**Bordetella pertussis Ribosomal RNA small subunit methyltransferase A (rsmA) [Q7VU11]**

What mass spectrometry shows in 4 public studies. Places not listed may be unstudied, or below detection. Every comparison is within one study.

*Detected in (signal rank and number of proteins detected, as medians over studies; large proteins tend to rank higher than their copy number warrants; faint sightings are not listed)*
* cultured cells [#590 of 1500 (3 studies, 480 to 680)]

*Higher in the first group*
* iron-depleted vs iron-replete medium, wild type — Bordetella pertussis Tohama I cultured in Steiner-Scholte medium — 5.5-fold (n=4)

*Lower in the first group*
* hfq deletion vs wild type, both in iron-replete medium — Bordetella pertussis Tohama I cultured in Steiner-Scholte medium — quantified only in WT iron-replete (n=4)